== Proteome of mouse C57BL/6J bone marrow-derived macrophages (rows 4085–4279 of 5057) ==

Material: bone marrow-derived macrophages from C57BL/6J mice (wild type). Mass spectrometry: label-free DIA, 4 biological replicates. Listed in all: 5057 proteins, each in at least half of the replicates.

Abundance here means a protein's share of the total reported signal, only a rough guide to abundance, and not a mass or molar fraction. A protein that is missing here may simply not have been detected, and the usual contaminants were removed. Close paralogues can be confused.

Smyd5 (Protein-lysine N-trimethyltransferase SMYD5): 4.5 ppm; Rfx1 (MHC class II regulatory factor RFX1): 4.5 ppm; Samd9l (Sterile alpha motif domain-containing protein 9-like): 4.5 ppm; Sharpin (Sharpin): 4.5 ppm; Ikbke (Inhibitor of nuclear factor kappa-B kinase subunit epsilon): 4.5 ppm; Gne (Bifunctional UDP-N-acetylglucosamine 2-epimerase/N-acetylmannosamine kinase): 4.5 ppm; Fbln1 (Fibulin-1): 4.5 ppm; Mbp (Myelin basic protein): 4.5 ppm; Mtmr3 (Phosphatidylinositol-3,5-bisphosphate 3-phosphatase MTMR3): 4.5 ppm; Ecsit (Evolutionarily conserved signaling intermediate in Toll pathway, mitochondrial): 4.5 ppm; Sccpdh (Saccharopine dehydrogenase-like oxidoreductase): 4.5 ppm; Q9CRC3 (UPF0235 protein C15orf40 homolog): 4.5 ppm; Mrm3 (rRNA methyltransferase 3, mitochondrial): 4.5 ppm; Nmi (N-myc-interactor): 4.5 ppm; Ankmy2 (Ankyrin repeat and MYND domain-containing protein 2): 4.5 ppm; Fig4 (Polyphosphoinositide phosphatase): 4.4 ppm; Arid2 (AT-rich interactive domain-containing protein 2): 4.4 ppm; Arfgef1 (Brefeldin A-inhibited guanine nucleotide-exchange protein 1): 4.4 ppm; Arf2 (ADP-ribosylation factor 2): 4.4 ppm; Ifit1 (Antiviral innate immune response effector IFIT1): 4.4 ppm; Ireb2 (Iron-responsive element-binding protein 2): 4.4 ppm.
Smg1 (Serine/threonine-protein kinase SMG1): 4.4 ppm; Mrps31 (Small ribosomal subunit protein mS31): 4.4 ppm; Psmg3 (Proteasome assembly chaperone 3): 4.4 ppm; Ifih1 (Interferon-induced helicase C domain-containing protein 1): 4.4 ppm; Gale (UDP-glucose 4-epimerase): 4.4 ppm; Ptges2 (Prostaglandin E synthase 2): 4.4 ppm; Etv3 (ETS translocation variant 3): 4.4 ppm; Ocrl (Inositol polyphosphate 5-phosphatase OCRL): 4.4 ppm; Xpnpep3 (Xaa-Pro aminopeptidase 3): 4.4 ppm; Mtnd5 (NADH-ubiquinone oxidoreductase chain 5): 4.3 ppm; Mrps18b (Small ribosomal subunit protein mS40): 4.3 ppm; Dicer1 (Endoribonuclease Dicer): 4.3 ppm; Aatf (Protein AATF): 4.3 ppm; Usp48 (Ubiquitin carboxyl-terminal hydrolase 48): 4.3 ppm; Dnajc21 (DnaJ homolog subfamily C member 21): 4.3 ppm; Pop4 (Ribonuclease P protein subunit p29): 4.3 ppm; Nrbf2 (Nuclear receptor-binding factor 2): 4.3 ppm; Mapk7 (Mitogen-activated protein kinase 7): 4.3 ppm; Sgk3 (Serine/threonine-protein kinase Sgk3): 4.3 ppm; Vps26c (Vacuolar protein sorting-associated protein 26C): 4.3 ppm; Atp7a (Copper-transporting ATPase 1): 4.3 ppm.
Map3k2 (Mitogen-activated protein kinase kinase kinase 2): 4.3 ppm; Fchsd2 (F-BAR and double SH3 domains protein 2): 4.3 ppm; Dcp1a (mRNA-decapping enzyme 1A): 4.2 ppm; Dpy30 (Protein dpy-30 homolog): 4.2 ppm; Abca1 (Phospholipid-transporting ATPase ABCA1): 4.2 ppm; Sestd1 (SEC14 domain and spectrin repeat-containing protein 1): 4.2 ppm; Kif2c (Kinesin-like protein KIF2C): 4.2 ppm; Bdh1 (D-beta-hydroxybutyrate dehydrogenase, mitochondrial): 4.2 ppm; Txndc11 (Thioredoxin domain-containing protein 11): 4.2 ppm; Ercc6l (DNA excision repair protein ERCC-6-like): 4.2 ppm; Dguok (Deoxyguanosine kinase, mitochondrial): 4.2 ppm; Gcat (2-amino-3-ketobutyrate coenzyme A ligase, mitochondrial): 4.2 ppm; Tspan14 (Tetraspanin-14): 4.2 ppm; Ufsp2 (Ufm1-specific protease 2): 4.2 ppm; Sbno1 (Protein strawberry notch homolog 1): 4.2 ppm; Tor1b (Torsin-1B): 4.2 ppm; Rfk (Riboflavin kinase): 4.2 ppm; Mib1 (E3 ubiquitin-protein ligase MIB1): 4.2 ppm; Rin3 (Ras and Rab interactor 3): 4.2 ppm; Ttc4 (Tetratricopeptide repeat protein 4): 4.2 ppm; Atxn1 (Ataxin-1): 4.2 ppm.
Trmu (Mitochondrial tRNA-specific 2-thiouridylase 1): 4.2 ppm; Wdr13 (WD repeat-containing protein 13): 4.2 ppm; Ankzf1 (tRNA endonuclease ANKZF1): 4.1 ppm; Pyhin1 (Pyrin and HIN domain-containing protein 1): 4.1 ppm; Aftph (Aftiphilin): 4.1 ppm; Pak1ip1 (p21-activated protein kinase-interacting protein 1): 4.1 ppm; Leng8 (Leukocyte receptor cluster member 8 homolog): 4.1 ppm; Znf598 (E3 ubiquitin-protein ligase ZNF598): 4.1 ppm; Rbm33 (RNA-binding protein 33): 4.1 ppm; Crtc3 (CREB-regulated transcription coactivator 3): 4.1 ppm; Eml3 (Echinoderm microtubule-associated protein-like 3): 4.1 ppm; Arhgap5 (Rho GTPase-activating protein 5): 4.1 ppm; Gpr108 (Protein GPR108): 4.1 ppm; Ubtd1 (Ubiquitin domain-containing protein 1): 4.1 ppm; Pik3r2 (Phosphatidylinositol 3-kinase regulatory subunit beta): 4.1 ppm; Reps2 (RalBP1-associated Eps domain-containing protein 2): 4.1 ppm; Pcm1 (Pericentriolar material 1 protein): 4.1 ppm; Mapk8ip3 (C-Jun-amino-terminal kinase-interacting protein 3): 4.1 ppm; Cdc123 (Translation initiation factor eIF2 assembly protein): 4.1 ppm; Cdk12 (Cyclin-dependent kinase 12): 4.1 ppm; Txndc9 (Thioredoxin domain-containing protein 9): 4.1 ppm.
Gna12 (Guanine nucleotide-binding protein subunit alpha-12): 4.1 ppm; Polb (DNA polymerase beta): 4 ppm; Fam107b (Protein FAM107B): 4 ppm; Mtcl2 (Microtubule cross-linking factor 2): 4 ppm; Mrps2 (Small ribosomal subunit protein uS2m): 4 ppm; Yju2 (Splicing factor YJU2): 4 ppm; Pmf1 (Polyamine-modulated factor 1): 4 ppm; Brpf1 (Peregrin): 4 ppm; Taf9 (Transcription initiation factor TFIID subunit 9): 4 ppm; Setd2 (Histone-lysine N-methyltransferase SETD2): 4 ppm; Cdc16 (Cell division cycle protein 16 homolog): 4 ppm; Csnk1g3 (Casein kinase I isoform gamma-3): 4 ppm; Yars2 (Tyrosine--tRNA ligase, mitochondrial): 4 ppm; Usp24 (Ubiquitin carboxyl-terminal hydrolase 24): 3.9 ppm; Gnpat (Dihydroxyacetone phosphate acyltransferase): 3.9 ppm; Ncor1 (Nuclear receptor corepressor 1): 3.9 ppm; Vkorc1l1 (Vitamin K epoxide reductase complex subunit 1-like protein 1): 3.9 ppm; Mrpl51 (Large ribosomal subunit protein mL51): 3.9 ppm; Cux1 (Homeobox protein cut-like 1): 3.9 ppm; Ddx20 (Probable ATP-dependent RNA helicase DDX20): 3.9 ppm; Smpd4 (Sphingomyelin phosphodiesterase 4): 3.9 ppm.
Ago1 (Protein argonaute-1): 3.9 ppm; Nlrp3 (NACHT, LRR and PYD domains-containing protein 3): 3.9 ppm; Selenon (Selenoprotein N): 3.9 ppm; Nostrin (Nostrin): 3.9 ppm; Bltp3b (Bridge-like lipid transfer protein family member 3B): 3.9 ppm; Polr3f (DNA-directed RNA polymerase III subunit RPC6): 3.9 ppm; Bud13 (BUD13 homolog): 3.9 ppm; Rex1bd (Required for excision 1-B domain-containing protein): 3.9 ppm; Uck2 (Uridine-cytidine kinase 2): 3.9 ppm; Tmem11 (Transmembrane protein 11, mitochondrial): 3.9 ppm; Gtf3c4 (General transcription factor 3C polypeptide 4): 3.9 ppm; Vps13a (Intermembrane lipid transfer protein VPS13A): 3.8 ppm; Nectin4 (Nectin-4): 3.8 ppm; Pik3r5 (Phosphoinositide 3-kinase regulatory subunit 5): 3.8 ppm; Mgat5 (Alpha-1,6-mannosylglycoprotein 6-beta-N-acetylglucosaminyltransferase A): 3.8 ppm; Dtymk (Thymidylate kinase): 3.8 ppm; Kif1c (Kinesin-like protein KIF1C): 3.8 ppm; Cdca8 (Borealin): 3.8 ppm; Phka2 (Phosphorylase b kinase regulatory subunit alpha, liver isoform): 3.8 ppm; Heatr5b (HEAT repeat-containing protein 5B): 3.8 ppm; Sp1 (Transcription factor Sp1): 3.8 ppm.
Tnrc6b (Trinucleotide repeat-containing gene 6B protein): 3.8 ppm; Cbll1 (E3 ubiquitin-protein ligase Hakai): 3.8 ppm; Fads2 (Acyl-CoA 6-desaturase): 3.8 ppm; Actr1a (Alpha-centractin): 3.8 ppm; Mrpl16 (Large ribosomal subunit protein uL16m): 3.8 ppm; Lmf1 (Lipase maturation factor 1): 3.8 ppm; Nemp1 (Nuclear envelope integral membrane protein 1): 3.8 ppm; Rmdn3 (Regulator of microtubule dynamics protein 3): 3.8 ppm; Prpf39 (Pre-mRNA-processing factor 39): 3.8 ppm; Rnf128 (E3 ubiquitin-protein ligase RNF128): 3.8 ppm; Sfswap (Splicing factor, suppressor of white-apricot homolog): 3.8 ppm; Irf8 (Interferon regulatory factor 8): 3.7 ppm; Smarca2 (SWI/SNF-related matrix-associated actin-dependent regulator of chromatin subfamily A member 2): 3.7 ppm; Samsn1 (SAM domain-containing protein SAMSN-1): 3.7 ppm; Cd200r1 (Cell surface glycoprotein CD200 receptor 1): 3.7 ppm; Mtmr14 (Phosphatidylinositol-3,5-bisphosphate 3-phosphatase MTMR14): 3.7 ppm; Tor2a (Torsin-2A): 3.7 ppm; Haus5 (HAUS augmin-like complex subunit 5): 3.7 ppm; Slc8a1 (Sodium/calcium exchanger 1): 3.7 ppm; Ythdc1 (YTH domain-containing protein 1): 3.7 ppm; Rai14 (Ankycorbin): 3.6 ppm.
Dars2 (Aspartate--tRNA ligase, mitochondrial): 3.6 ppm; Mrpl1 (Large ribosomal subunit protein uL1m): 3.6 ppm; Tbc1d1 (TBC1 domain family member 1): 3.6 ppm; Tpst2 (Protein-tyrosine sulfotransferase 2): 3.6 ppm; Mrpl53 (Large ribosomal subunit protein mL53): 3.6 ppm; Prpf38b (Pre-mRNA-splicing factor 38B): 3.6 ppm; Sowahc (Ankyrin repeat domain-containing protein SOWAHC): 3.6 ppm; Rasal3 (RAS protein activator like-3): 3.6 ppm; Prim2 (DNA primase large subunit): 3.6 ppm; Kcnn4 (Intermediate conductance calcium-activated potassium channel protein 4): 3.6 ppm; Phax (Phosphorylated adapter RNA export protein): 3.6 ppm; Nol7 (U3 small nucleolar RNA-associated protein NOL7): 3.6 ppm; Flad1 (FAD synthase): 3.6 ppm; Nkap (NF-kappa-B-activating protein): 3.6 ppm; Nsrp1 (Nuclear speckle splicing regulatory protein 1): 3.6 ppm; Las1l (Ribosomal biogenesis protein LAS1L): 3.6 ppm; St3gal1 (CMP-N-acetylneuraminate-beta-galactosamide-alpha-2,3-sialyltransferase 1): 3.6 ppm; Retreg2 (Reticulophagy regulator 2): 3.6 ppm; Phf2 (Lysine-specific demethylase PHF2): 3.6 ppm; Slc30a7 (Zinc transporter 7): 3.6 ppm; Med22 (Mediator of RNA polymerase II transcription subunit 22): 3.6 ppm.
Nup160 (Nuclear pore complex protein Nup160): 3.6 ppm; Acbd6 (Acyl-CoA-binding domain-containing protein 6): 3.5 ppm; Trim32 (E3 ubiquitin-protein ligase TRIM32): 3.5 ppm; Rufy2 (RUN and FYVE domain-containing protein 2): 3.5 ppm; Ccdc91 (Coiled-coil domain-containing protein 91): 3.5 ppm; Pank4 (4'-phosphopantetheine phosphatase): 3.5 ppm; Ikzf1 (DNA-binding protein Ikaros): 3.5 ppm; Med18 (Mediator of RNA polymerase II transcription subunit 18): 3.5 ppm; Commd4 (COMM domain-containing protein 4): 3.5 ppm; Tab1 (TGF-beta-activated kinase 1 and MAP3K7-binding protein 1): 3.5 ppm; Sephs2 (Selenide, water dikinase 2): 3.5 ppm; Ralgapa2 (Ral GTPase-activating protein subunit alpha-2): 3.5 ppm; Kat7 (Histone acetyltransferase KAT7): 3.5 ppm; Abcb6 (ATP-binding cassette sub-family B member 6): 3.5 ppm; Rdh13 (Retinol dehydrogenase 13): 3.5 ppm; Diablo (Diablo IAP-binding mitochondrial protein): 3.5 ppm; Cxxc1 (CXXC-type zinc finger protein 1): 3.5 ppm; Haus1 (HAUS augmin-like complex subunit 1): 3.5 ppm; Slc17a5 (Sialin): 3.5 ppm; Cip2a (Protein CIP2A): 3.4 ppm; Thoc7 (THO complex subunit 7 homolog): 3.4 ppm.
Epsti1 (Epithelial-stromal interaction protein 1): 3.4 ppm; Wdr41 (WD repeat-containing protein 41): 3.4 ppm; Tdrd3 (Tudor domain-containing protein 3): 3.4 ppm; Gsdme (Gasdermin-E): 3.4 ppm; Fiz1 (Flt3-interacting zinc finger protein 1): 3.4 ppm; Znfx1 (NFX1-type zinc finger-containing protein 1): 3.4 ppm.